**B4DHK3 (cDNA FLJ53788, highly similar to Homo sapiens misato homolog 1 (MSTO1), mRNA) in Homo sapiens**

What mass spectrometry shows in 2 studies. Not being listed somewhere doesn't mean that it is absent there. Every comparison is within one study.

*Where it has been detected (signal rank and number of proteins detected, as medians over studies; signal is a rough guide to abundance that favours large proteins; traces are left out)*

- Mast97 cells; #4800 of 8700 (1 study)
- SH-SY5Y cells; #5300 of 8700 (1 study)
- SEM cells; #5200 of 8100 (1 study)
- MAST109 cells; #5400 of 8700 (1 study)
- KCNR cells; #5700 of 8700 (1 study)